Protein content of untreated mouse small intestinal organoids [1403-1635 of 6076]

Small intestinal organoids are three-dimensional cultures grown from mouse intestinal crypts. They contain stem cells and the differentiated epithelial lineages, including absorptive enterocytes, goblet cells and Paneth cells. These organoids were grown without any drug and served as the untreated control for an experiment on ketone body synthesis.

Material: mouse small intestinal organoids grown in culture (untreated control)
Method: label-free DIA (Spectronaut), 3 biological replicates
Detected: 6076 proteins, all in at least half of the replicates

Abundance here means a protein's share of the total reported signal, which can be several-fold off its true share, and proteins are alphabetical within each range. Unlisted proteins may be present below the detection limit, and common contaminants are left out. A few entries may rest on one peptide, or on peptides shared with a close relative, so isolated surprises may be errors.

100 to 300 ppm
gene	protein
A1cf	APOBEC1 complementation factor
Abce1	ATP-binding cassette sub-family E member 1
Abcg5	ATP-binding cassette sub-family G member 5
Acox1	Peroxisomal acyl-coenzyme A oxidase 1
Acsf3	Malonate--CoA ligase ACSF3, mitochondrial
Afg3l2	Mitochondrial inner membrane m-AAA protease component AFG3L2
Agmat	Guanidino acid hydrolase, mitochondrial
Aimp2	Aminoacyl tRNA synthase complex-interacting multifunctional protein 2
Aldh5a1	Succinate-semialdehyde dehydrogenase, mitochondrial
Anpep	Aminopeptidase N
Ap1g2	AP-1 complex subunit gamma-like 2
Ap2a1	AP-2 complex subunit alpha-1
Ap2a2	AP-2 complex subunit alpha-2
Ap3b1	AP-3 complex subunit beta-1
Apmap	Adipocyte plasma membrane-associated protein
Arf6	ADP-ribosylation factor 6
Arl1	ADP-ribosylation factor-like protein 1
Arpp19	cAMP-regulated phosphoprotein 19
Asl	Argininosuccinate lyase
Atp6v0d1	V-type proton ATPase subunit d 1
B2m	Beta-2-microglobulin
Bak1	Bcl-2 homologous antagonist/killer
Baz1b	Tyrosine-protein kinase BAZ1B
Brix1	Ribosome biogenesis protein BRX1 homolog
Ca1	Carbonic anhydrase 1
Ca9	Carbonic anhydrase 9
Capn1	Calpain-1 catalytic subunit
Casp3	Caspase-3
Casp7	Caspase-7
Cbx5	Chromobox protein homolog 5
Cdk11b	Cyclin-dependent kinase 11B
Ces1e	Carboxylesterase 1E
Cgn	Cingulin
Chp1	Calcineurin B homologous protein 1
Cisd3	CDGSH iron-sulfur domain-containing protein 3, mitochondrial
Cldn7	Claudin-7
Clint1	Clathrin interactor 1
Clns1a	Methylosome subunit pICln
Coasy	Bifunctional coenzyme A synthase
Colgalt1	Procollagen galactosyltransferase 1
Coq8a	Atypical kinase COQ8A, mitochondrial
Coro1b	Coronin-1B
Cpsf3	Cleavage and polyadenylation specificity factor subunit 3
Cpsf4	Cleavage and polyadenylation specificity factor subunit 4
Crocc	Rootletin
Csde1	Cold shock domain-containing protein E1
Cstb	Cystatin-B
Ctdnep1	CTD nuclear envelope phosphatase 1
Ctnnbl1	Beta-catenin-like protein 1
Cuta	Protein CutA
Cyfip1	Cytoplasmic FMR1-interacting protein 1
Cyp2c55	Cytochrome P450 2C55
Cyp2c70	Cytochrome P450 2C70
Dapk3	Death-associated protein kinase 3
Ddc	Aromatic-L-amino-acid decarboxylase
Dhrs11	Dehydrogenase/reductase SDR family member 11
Dnajb1	DnaJ homolog subfamily B member 1
Dnajc3	DnaJ homolog subfamily C member 3
Dnajc7	DnaJ homolog subfamily C member 7
Dnm2	Dynamin-2
Dpep1	Dipeptidase 1
Dpm1	Dolichol-phosphate mannosyltransferase subunit 1
Dpp4	Dipeptidyl peptidase 4
Dpyd	Dihydropyrimidine dehydrogenase [NADP(+)]
Drg2	Developmentally-regulated GTP-binding protein 2
Efl1	Elongation factor-like GTPase 1
Eif3d	Eukaryotic translation initiation factor 3 subunit D
Eif3j1/Eif3j2	Eukaryotic translation initiation factor 3 subunit J-A
Eif3m	Eukaryotic translation initiation factor 3 subunit M
Emc1	ER membrane protein complex subunit 1
Emg1	Ribosomal RNA small subunit methyltransferase NEP1
Eps15l1	Epidermal growth factor receptor substrate 15-like 1
Erh	Enhancer of rudimentary homolog
Ermp1	Endoplasmic reticulum metallopeptidase 1
Ewsr1	RNA-binding protein EWS
Fahd1	Oxaloacetate tautomerase FAHD1, mitochondrial
Fam162a	Protein FAM162A
Fam234a	Protein FAM234A
Fam3c	Protein FAM3C
Fbxo22	F-box only protein 22
Fip1l1	Pre-mRNA 3'-end-processing factor FIP1
Fkbp1a	Peptidyl-prolyl cis-trans isomerase FKBP1A
G3bp2	Ras GTPase-activating protein-binding protein 2
Gar1	H/ACA ribonucleoprotein complex subunit 1
Gatad2a	Transcriptional repressor p66 alpha
Gigyf2	GRB10-interacting GYF protein 2
Gip	Gastric inhibitory polypeptide
Gnb1	Guanine nucleotide-binding protein G(I)/G(S)/G(T) subunit beta-1
Gne	Bifunctional UDP-N-acetylglucosamine 2-epimerase/N-acetylmannosamine kinase
Gnpnat1	Glucosamine 6-phosphate N-acetyltransferase
Grm7	Metabotropic glutamate receptor 7
Gspt1	Eukaryotic peptide chain release factor GTP-binding subunit ERF3A
Gsta1	Glutathione S-transferase A1
Hacd3	Very-long-chain (3R)-3-hydroxyacyl-CoA dehydratase 3
Hdac2	Histone deacetylase 2
Hexb	Beta-hexosaminidase subunit beta
Hibadh	3-hydroxyisobutyrate dehydrogenase, mitochondrial
Hibch	3-hydroxyisobutyryl-CoA hydrolase, mitochondrial
Hnrnph1	Heterogeneous nuclear ribonucleoprotein H
Hnrnpul1	Heterogeneous nuclear ribonucleoprotein U-like protein 1
Iah1	Isoamyl acetate-hydrolyzing esterase 1 homolog
Imp3	U3 small nucleolar ribonucleoprotein protein IMP3
Itpa	Inosine triphosphate pyrophosphatase
Keap1	Kelch-like ECH-associated protein 1
Lamtor3	Ragulator complex protein LAMTOR3
Larp4	La-related protein 4
Lgals9	Galectin-9
Lrpap1	Alpha-2-macroglobulin receptor-associated protein
Lsm12	Protein LSM12
Lsm5	U6 snRNA-associated Sm-like protein LSm5
Lypla2	Acyl-protein thioesterase 2
Mad1l1	Mitotic spindle assembly checkpoint protein MAD1
Map2k1	Dual specificity mitogen-activated protein kinase kinase 1
Marcks	Myristoylated alanine-rich C-kinase substrate
Mettl13	eEF1A lysine and N-terminal methyltransferase
Mical2	[F-actin]-monooxygenase MICAL2
Mpc2	Mitochondrial pyruvate carrier 2
Mrpl15	Large ribosomal subunit protein uL15m
Mrpl16	Large ribosomal subunit protein uL16m
Mrpl18	Large ribosomal subunit protein uL18m
Mrpl24	Large ribosomal subunit protein uL24m
Mrpl3	Large ribosomal subunit protein uL3m
Mrpl39	Large ribosomal subunit protein mL39
Mrpl4	Large ribosomal subunit protein uL4m
Mrpl43	Large ribosomal subunit protein mL43
Mrpl46	Large ribosomal subunit protein mL46
Mrps10	Small ribosomal subunit protein uS10m
Mrps16	Small ribosomal subunit protein bS16m
Mrps2	Small ribosomal subunit protein uS2m
Mrps22	Small ribosomal subunit protein mS22
Mrps30	Large ribosomal subunit protein mL65
Mt1	Metallothionein-1
Mt4	Metallothionein-4
Mtdh	Protein LYRIC
Mthfd2	Bifunctional methylenetetrahydrofolate dehydrogenase/cyclohydrolase, mitochondrial
Mtnd1	NADH-ubiquinone oxidoreductase chain 1
Mvd	Diphosphomevalonate decarboxylase
Nadk2	NAD kinase 2, mitochondrial
Naga	Alpha-N-acetylgalactosaminidase
Nat10	RNA cytidine acetyltransferase
Ncln	BOS complex subunit NCLN
Ndufa1	NADH dehydrogenase [ubiquinone] 1 alpha subcomplex subunit 1
Nelfcd	Negative elongation factor D
Nfs1	Cysteine desulfurase
Nit2	Omega-amidase NIT2
Nmt1	Glycylpeptide N-tetradecanoyltransferase 1
Nsun2	RNA cytosine C(5)-methyltransferase NSUN2
Nup107	Nuclear pore complex protein Nup107
Nup155	Nuclear pore complex protein Nup155
Nup54	Nuclear pore complex protein Nup54
Nup85	Nuclear pore complex protein Nup85
Ociad1	OCIA domain-containing protein 1
Osbp	Oxysterol-binding protein 1
Ostc	Oligosaccharyltransferase complex subunit OSTC
Otub1	Ubiquitin thioesterase OTUB1
Pccb	Propionyl-CoA carboxylase beta chain, mitochondrial
Pcnp	PEST proteolytic signal-containing nuclear protein
Pcyt2	Ethanolamine-phosphate cytidylyltransferase
Pdcd10	Programmed cell death protein 10
Pdpr	Pyruvate dehydrogenase phosphatase regulatory subunit, mitochondrial
Pelo	Protein pelota homolog
Pelp1	Proline-, glutamic acid- and leucine-rich protein 1
Pfdn6	Prefoldin subunit 6
Picalm	Phosphatidylinositol-binding clathrin assembly protein
Pin1	Peptidyl-prolyl cis-trans isomerase NIMA-interacting 1
Pipox	Peroxisomal sarcosine oxidase
Pkp4	Plakophilin-4
Pold1	DNA polymerase delta catalytic subunit
Pole3	DNA polymerase epsilon subunit 3
Polr2b	DNA-directed RNA polymerase II subunit RPB2
Ppp2r2a	Serine/threonine-protein phosphatase 2A 55 kDa regulatory subunit B alpha isoform
Ppp2r5c	Serine/threonine-protein phosphatase 2A 56 kDa regulatory subunit gamma isoform
Pqbp1	Polyglutamine-binding protein 1
Prps2	Ribose-phosphate pyrophosphokinase 2
Psip1	PC4 and SFRS1-interacting protein
Psmd7	26S proteasome non-ATPase regulatory subunit 7
Pttg1ip	Pituitary tumor-transforming gene 1 protein-interacting protein
Pygb	Glycogen phosphorylase, brain form
Rars2	Probable arginine--tRNA ligase, mitochondrial
Rbmxl1	RNA binding motif protein, X-linked-like-1
Rnf20	E3 ubiquitin-protein ligase BRE1A
Rpf2	Ribosome production factor 2 homolog
Rpl29	Large ribosomal subunit protein eL29
Rpl36a	Large ribosomal subunit protein eL42
Rrs1	Ribosome biogenesis regulatory protein homolog
Samhd1	Deoxynucleoside triphosphate triphosphohydrolase SAMHD1
Sar1b	Small COPII coat GTPase SAR1B
Sbds	Ribosome maturation protein SBDS
Sdhc	Succinate dehydrogenase cytochrome b560 subunit, mitochondrial
Sec13	Protein SEC13 homolog
Sec23a	Protein transport protein Sec23A
Sec23b	Protein transport protein Sec23B
Sephs2	Selenide, water dikinase 2
Septin7	Septin-7
Sf3b6	Splicing factor 3B subunit 6
Slc25a10	Mitochondrial dicarboxylate carrier
Slc25a24	Mitochondrial adenyl nucleotide antiporter SLC25A24
Slc27a2	Long-chain fatty acid transport protein 2
Slc27a4	Long-chain fatty acid transport protein 4
Slit1	Slit homolog 1 protein
Smc1a	Structural maintenance of chromosomes protein 1A
Smc2	Structural maintenance of chromosomes protein 2
Snrnp40	U5 small nuclear ribonucleoprotein 40 kDa protein
Snw1	SNW domain-containing protein 1
Snx5	Sorting nexin-5
Soat1	Sterol O-acyltransferase 1
Srp54	Signal recognition particle subunit SRP54
Srprb	Signal recognition particle receptor subunit beta
Srrm2	Serine/arginine repetitive matrix protein 2
Srsf10	Serine/arginine-rich splicing factor 10
Ssr3	Translocon-associated protein subunit gamma
Taco1	Translational activator of cytochrome c oxidase 1
Taf5l	TAF5-like RNA polymerase II p300/CBP-associated factor-associated factor 65 kDa subunit 5L
Tasor2	Protein TASOR 2
Timm8b	Mitochondrial import inner membrane translocase subunit Tim8 B
Timm9	Mitochondrial import inner membrane translocase subunit Tim9
Tln1	Talin-1
Tpd52l2	Tumor protein D54
Tpm4	Tropomyosin alpha-4 chain
Tra2a	Transformer-2 protein homolog alpha
Trappc3	Trafficking protein particle complex subunit 3
Tsn	Translin
Tuba1c	Tubulin alpha-1C chain
Txn2	Thioredoxin, mitochondrial
Ube2l3	Ubiquitin-conjugating enzyme E2 L3
Ubfd1	Ubiquitin domain-containing protein UBFD1
Ubqln1	Ubiquilin-1
Ubxn1	UBX domain-containing protein 1
Ufm1	Ubiquitin-fold modifier 1
Utp4	U3 small nucleolar RNA-associated protein 4 homolog
Wdr43	WD repeat-containing protein 43
Yars2	Tyrosine--tRNA ligase, mitochondrial
Ykt6	Synaptobrevin homolog YKT6